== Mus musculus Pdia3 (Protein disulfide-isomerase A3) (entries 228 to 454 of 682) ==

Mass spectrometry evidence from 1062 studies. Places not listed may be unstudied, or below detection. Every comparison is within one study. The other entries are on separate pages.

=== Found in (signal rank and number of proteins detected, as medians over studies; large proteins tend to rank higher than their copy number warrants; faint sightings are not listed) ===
* embryonic cerebral cortex  rank 95 of 6200 (2 studies, 69 to 120)
* liver  rank 80 of 4300 (99 studies, middle half 58 to 100)
* cortical cultures  rank 63 of 2700 (2 studies, 29 to 97)
* pancreas  rank 85 of 4800 (4 studies, 33 to 150)
* 3T3-L1 adipocytes  rank 67 of 3000 (1 study)
* back skin  rank 74 of 3600 (1 study)
* activated T cells  rank 59 of 2300 (1 study)
* spinal cord macrophages  rank 120 of 8400 (1 study)
* muscle stem cells  rank 97 of 5900 (2 studies, 46 to 150)
* MC3T3 cells  rank 28 of 480 (1 study)
* cortical neurons (Mus musculus with West Nile virus)  rank 89 of 4800 (1 study)
* hippocampal neurons  rank 110 of 7300 (2 studies, 86 to 140)
* blastocyst  rank 88 of 4200 (5 studies, 55 to 110)
* cortical neurons  rank 96 of 4900 (9 studies, middle half 93 to 120)
* calvaria  rank 93 of 4600 (1 study)
* AML12 cells  rank 88 of 4100 (3 studies, 36 to 110)
* nucleus pulposus  rank 91 of 4300 (1 study)
* Th2 cells  rank 120 of 7200 (2 studies, 38 to 200)
* neuroblastoma tumor  rank 130 of 8200 (2 studies, 120 to 130)
* astrocytes  rank 120 of 6800 (2 studies, 19 to 220)
* preMegE bone marrow progenitors  rank 93 of 4200 (1 study)
* pre-B cells  rank 80 of 3000 (2 studies, 71 to 89)
* skin  rank 75 of 2600 (4 studies, 22 to 390)
* gastric epithelial cells  rank 99 of 4400 (1 study)
* Pfa1 cells  rank 96 of 4100 (1 study)
* thoracic aorta  rank 100 of 4400 (2 studies, 99 to 100)
* 8-cell embryo  rank 66 of 1900 (4 studies, 46 to 96)
* mixed forebrain culture  rank 89 of 3300 (1 study)
* C2C12 myoblasts  rank 65 of 1700 (1 study)
* embryonic stem cells  rank 110 of 4900 (26 studies, middle half 87 to 150)
* TtT/GF cells  rank 70 of 2000 (1 study)
* intestinal crypts  rank 98 of 3800 (2 studies, 19 to 180)
* neural progenitor cells  rank 78 of 2400 (3 studies, 46 to 170)
* preCFU-E bone marrow progenitors  rank 110 of 4400 (1 study)
* RIL-175 cells  rank 73 of 1900 (1 study)
* suprachiasmatic nucleus  rank 65 of 1500 (1 study)
* oocytes and preimplantation embryos  rank 86 of 2600 (1 study)
* hematopoietic progenitor cells  rank 140 of 6600 (1 study)
* aortic arch  rank 70 of 1700 (3 studies, 45 to 110)
* back skin dermis  rank 74 of 1900 (1 study)
* kidney  rank 120 of 4800 (28 studies, middle half 81 to 170)
* bone marrow  rank 91 of 2600 (5 studies, 28 to 210)
* intestinal juice  rank 34 of 360 (1 study)
* periodontal ligament  rank 40 of 500 (1 study)
* sciatic nerve  rank 140 of 5500 (6 studies, 96 to 420)
* aorta  rank 98 of 2800 (6 studies, 60 to 180)
* prefrontal cortex  rank 140 of 5600 (4 studies, 140 to 190)
* paw skin  rank 160 of 6900 (2 studies, 140 to 180)
* femur  rank 120 of 3700 (2 studies, 51 to 180)
* J774A.1 cells  rank 110 of 3200 (2 studies, 23 to 190)
* glomerulus  rank 120 of 4200 (5 studies, 39 to 150)
* marginal zone B cells  rank 140 of 4900 (1 study)
* splenic marginal zone B cells  rank 140 of 4900 (1 study)
* bone marrow myeloid cells  rank 35 of 300 (1 study)
* tear fluid  rank 74 of 1300 (2 studies, 24 to 120)
* middle cerebral artery  rank 68 of 1100 (1 study)
* neural retina  rank 170 of 6200 (2 studies, 150 to 180)
* heart endothelial cells  rank 61 of 820 (1 study)
* kidney cortex  rank 90 of 1700 (2 studies, 36 to 140)
* pluripotent stem cells  rank 180 of 7000 (1 study)
* hippocampal slice culture  rank 94 of 1800 (1 study)
* skeletal muscle endothelial cells  rank 64 of 810 (1 study)
* right atrium  rank 170 of 5500 (2 studies, 130 to 210)
* retina  rank 130 of 3000 (16 studies, middle half 120 to 240)
* gonadal white adipose tissue  rank 77 of 1000 (1 study)
* Hepa 1-6 cells  rank 190 of 6100 (2 studies, 150 to 220)
* diaphragm  rank 190 of 6100 (1 study)
* ear dermis  rank 110 of 2000 (1 study)
* bone marrow-derived macrophages (Mus musculus with Mycobacterium avium)  rank 110 of 2100 (1 study)
* left atrium  rank 180 of 5300 (2 studies, 140 to 220)
* CGR8 cells  rank 200 of 6000 (1 study)
* hippocampal CA pyramidal cell layer  rank 160 of 3800 (1 study)
* myeloid-derived suppressor cells  rank 48 of 340 (1 study)
* morula  rank 130 of 2400 (4 studies, 100 to 160)
* blood myeloid cells  rank 200 of 6000 (1 study)
* ventral tegmental area  rank 150 of 3200 (1 study)
* primary neurons  rank 200 of 5000 (2 studies, 100 to 290)
* mammary xenograft tumor (Homo sapiens with Mus musculus)  rank 250 of 8100 (1 study)
* cecal submucosal edema  rank 120 of 2100 (1 study)
* mammary tumor cells  rank 140 of 2800 (2 studies, 96 to 190)
* olfactory bulb  rank 170 of 3600 (3 studies, 160 to 320)
* midbrain  rank 200 of 5100 (1 study)
* cerebral cortex  rank 200 of 4400 (16 studies, middle half 140 to 240)
* synovial fluid  rank 130 of 2000 (1 study)
* thalamus  rank 210 of 5200 (2 studies, 200 to 220)
* dentate gyrus granule cell layer  rank 180 of 3700 (1 study)
* humerus  rank 47 of 240 (1 study)
* cornea (Mus musculus with Homo sapiens)  rank 87 of 830 (1 study)
* Pfa1 embryonic fibroblasts  rank 140 of 1900 (1 study)
* superior mesenteric artery  rank 160 of 2400 (1 study)
* spinal cord  rank 180 of 3300 (6 studies, 140 to 370)
* cerebellum  rank 190 of 3500 (12 studies, middle half 170 to 230)
* hippocampus  rank 210 of 4100 (49 studies, middle half 160 to 290)
* brain  rank 220 of 4400 (48 studies, middle half 150 to 280)
* cornea  rank 110 of 1000 (2 studies, 84 to 130)
* cerebral microvessels  rank 160 of 2300 (1 study)
* brainstem  rank 250 of 5000 (2 studies, 160 to 340)
* saliva  rank 180 of 2700 (1 study)
* tendon  rank 180 of 2300 (3 studies, 57 to 230)
* small mesenteric artery  rank 120 of 1100 (1 study)
* J774A.1 macrophages  rank 37 of 98 (1 study)
* bone marrow stromal cells  rank 110 of 800 (1 study)
* brown adipose tissue  rank 230 of 3800 (12 studies, middle half 220 to 320)
* dentate gyrus  rank 240 of 3800 (2 studies, 190 to 280)
* adipose tissue  rank 320 of 6500 (1 study)
* frontal cortex  rank 260 of 4200 (3 studies, 220 to 310)
* muscle  rank 240 of 3500 (3 studies, 190 to 240)
* feces (microbial community with Mus musculus)  rank 94 of 530 (2 studies, 79 to 110)
* ventral mesencephalon  rank 160 of 1500 (1 study)
* striatum  rank 280 of 4700 (11 studies, middle half 240 to 330)
* flexor digitorum brevis muscle  rank 170 of 1700 (1 study)
* embryonic heart ventricle  rank 95 of 500 (1 study)
* cortex  rank 220 of 2500 (5 studies, 150 to 320)
* rectus femoris muscle  rank 230 of 2700 (1 study)
* medial prefrontal cortex  rank 220 of 2400 (1 study)
* aortic root  rank 220 of 2400 (1 study)
* nucleus accumbens  rank 190 of 1700 (4 studies, 150 to 220)
* motor cortex  rank 210 of 2100 (1 study)
* right ventricle  rank 320 of 4800 (4 studies, 240 to 570)
* carotid artery  rank 80 of 300 (1 study)
* medial forebrain bundle  rank 180 of 1500 (1 study)
* intestinal villus  rank 150 of 1000 (1 study)
* left ventricle  rank 330 of 4700 (6 studies, 220 to 620)
* bronchoalveolar lavage fluid  rank 160 of 1100 (3 studies, 120 to 330)
* cone photoreceptors  rank 170 of 1100 (1 study)
* hypothalamus  rank 310 of 3900 (9 studies, middle half 180 to 350)
* corpus callosum  rank 360 of 5100 (2 studies, 260 to 470)
* muscle-tendon junction  rank 310 of 3400 (1 study)
* intestinal crypt (Paneth cell-enriched)  rank 170 of 1000 (1 study)
* heart  rank 320 of 3400 (38 studies, middle half 240 to 390)
* J774A.1 cells (Mus musculus with Mycobacterium smegmatis)  rank 120 of 430 (1 study)
* heart infarct border zone  rank 310 of 2900 (1 study)
* amniotic fluid  rank 140 of 530 (1 study)
* PMJ2-R cells  rank 110 of 370 (1 study)
* caudate putamen  rank 240 of 1500 (1 study)
* heart left ventricle  rank 320 of 2500 (8 studies, middle half 220 to 360)
* extensor digitorum longus muscle  rank 370 of 3400 (2 studies, 250 to 500)
* soleus muscle  rank 380 of 3500 (8 studies, middle half 300 to 490)
* skeletal muscle  rank 370 of 3000 (18 studies, middle half 240 to 470)
* cardiomyocytes  rank 290 of 1800 (3 studies, 220 to 340)
* peripheral nerve  rank 370 of 2900 (1 study)
* rod photoreceptors  rank 260 of 1100 (1 study)
* reticulocytes  rank 380 of 2000 (1 study)
* skeletal muscle fibers  rank 340 of 1700 (2 studies, 290 to 400)
* tibialis anterior muscle  rank 410 of 1900 (4 studies, 280 to 570)
* intestinal smooth muscle  rank 290 of 960 (1 study)
* urine  rank 340 of 1300 (2 studies, 300 to 390)
* lens fiber cells  rank 490 of 2300 (1 study)
* quadriceps muscle  rank 580 of 3100 (3 studies, 250 to 700)
* somatosensory cortex  rank 170 of 250 (1 study)
* gastrocnemius muscle  rank 600 of 3100 (6 studies, 320 to 790)
* triceps brachii muscle  rank 480 of 2000 (1 study)
* hippocampal graft (Homo sapiens with Mus musculus)  rank 1000 of 7600 (1 study)
* cerebrospinal fluid  rank 580 of 1800 (5 studies, 200 to 800)
* blood plasma  rank 470 of 1000 (6 studies, 360 to 780)
* blood serum  rank 440 of 840 (3 studies, 200 to 560)
* ascites  rank 670 of 1500 (2 studies, 640 to 700)
* feces  rank 600 of 990 (1 study)
* cecal contents (microbial community with Mus musculus)  rank 900 of 1800 (1 study)

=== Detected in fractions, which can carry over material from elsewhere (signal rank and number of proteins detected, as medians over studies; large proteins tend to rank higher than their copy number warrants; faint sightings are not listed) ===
* bone marrow, membranes  rank 4 of 8500 (1 study)
* small intestinal epithelial cells, membranes  rank 4 of 6400 (1 study)
* embryonic fibroblasts, membranes  rank 5 of 3700 (1 study)
* hepatic stellate cells, membranes  rank 6 of 3900 (1 study)
* J774 macrophages, light membranes  rank 7 of 3100 (1 study)
* mesothelial cells, membranes  rank 10 of 6000 (1 study)
* splenic dendritic cells, intracellular compartment  rank 7 of 1500 (1 study)
* primary myoblasts, cytoplasm  rank 13 of 3800 (1 study)
* bone marrow-derived dendritic cells, phagosomes  rank 11 of 2300 (1 study)
* lung, extracellular vesicles  rank 13 of 2600 (1 study)
* hepatic stellate cells, cytosol  rank 18 of 3100 (1 study)
* placenta, extracellular vesicles  rank 13 of 1200 (1 study)
* RAW264.7 cells, extracellular vesicles  rank 12 of 930 (1 study)
* small intestinal epithelial cells, cytosol  rank 28 of 4900 (1 study)
* brain microvessels, microvascular fragments  rank 40 of 9100 (1 study)
* primary hepatocytes, culture medium  rank 25 of 2900 (1 study)
* primary hepatocytes, insoluble fraction  rank 22 of 2200 (1 study)
* pancreas, soluble fraction  rank 30 of 4000 (1 study)
* cancer-associated fibroblasts, culture medium  rank 28 of 3400 (1 study)
* bone marrow-derived macrophages, phagosomes  rank 24 of 2100 (1 study)
* GT1-7 cells, light organelle pellet  rank 31 of 3500 (1 study)
* bone marrow c-Kit+ cells, culture medium  rank 17 of 1000 (1 study)
* iKras PDAC cells, RNA-bound proteins (OOPS interface)  rank 27 of 2200 (1 study)
* adipocytes, extracellular vesicles  rank 26 of 1800 (1 study)
* C2C12 cells, cytoplasm  rank 57 of 6900 (1 study)
* E0771 LM2 cells, plasma membrane  rank 40 of 3300 (1 study)
* GT1-7 cells, mitochondria  rank 43 of 3400 (1 study)
* spleen macrophages, culture medium  rank 13 of 280 (1 study)
* dermal fibroblasts, culture medium  rank 28 of 1200 (2 studies, 22 to 35)
* brain endothelial cells, culture medium  rank 38 of 2000 (1 study)
* testis, 80S ribosomes  rank 33 of 1400 (1 study)
* lung, nuclear extract  rank 79 of 7400 (1 study)
* 9091 pancreatic cancer cells, culture medium  rank 49 of 2700 (1 study)
* liver, post-nuclear supernatant  rank 58 of 3800 (1 study)
* pancreatic cancer cell lines, culture medium  rank 24 of 650 (1 study)
* RAW264.7 cells, phagosomes  rank 50 of 2800 (1 study)
* gonadal white adipocytes, culture medium  rank 79 of 6900 (1 study)
* intestinal organoids, mitochondria  rank 51 of 2700 (1 study)
* MH-S cells, extracellular vesicles  rank 67 of 4300 (1 study)
* liver, cytoplasm  rank 89 of 6600 (1 study)
* Renca cells, extracellular vesicles  rank 32 of 840 (1 study)
* iKras PDAC cells, OOPS organic phase  rank 57 of 2600 (1 study)
* embryonic stem cells, cytosol  rank 68 of 3300 (1 study)
* dental epithelium, cytoplasm  rank 34 of 790 (1 study)
* bone marrow-derived macrophages, culture medium  rank 43 of 1200 (1 study)
* cortical cultures, culture medium (Mus musculus with Human alphaherpesvirus 1)  rank 68 of 2600 (1 study)
* liver, nuclear extract  rank 110 of 6500 (1 study)
* pancreatic cancer cells, culture medium  rank 72 of 2800 (1 study)
* 3T3-J2 fibroblasts, culture medium  rank 46 of 1100 (1 study)
* Tm1 cells, culture medium  rank 43 of 940 (1 study)
* RAW264.7 cells, culture medium  rank 37 of 680 (1 study)
* kidney, nuclear extract  rank 120 of 7200 (1 study)
* dental epithelium, nucleus  rank 65 of 2000 (1 study)
* astrocytes, culture medium  rank 85 of 3400 (1 study)
* MIN6 cells, culture medium  rank 48 of 1100 (1 study)
* kidney, extracted fraction  rank 71 of 2300 (1 study)
* Neuro-2a cells, soluble fraction  rank 53 of 1300 (1 study)
* 8661 pancreatic cancer cells, culture medium  rank 77 of 2600 (1 study)
* inferior colliculus, synaptosome-enriched P2 fraction  rank 110 of 4700 (1 study)
* fibroblasts, culture medium  rank 70 of 1900 (2 studies, 36 to 100)
* lung, soluble fraction  rank 73 of 1900 (1 study)
* liver, nucleus  rank 90 of 2800 (1 study)
* liver, extracellular matrix  rank 95 of 2800 (1 study)
* cortical cultures, culture medium  rank 90 of 2500 (1 study)
* brain, synaptoneurosomes  rank 120 of 4300 (1 study)
* induced regulatory T cells, cell surface  rank 90 of 2400 (1 study)
* lung, insoluble fraction  rank 83 of 2000 (1 study)
* frontal cortex, synaptosomes  rank 100 of 3000 (1 study)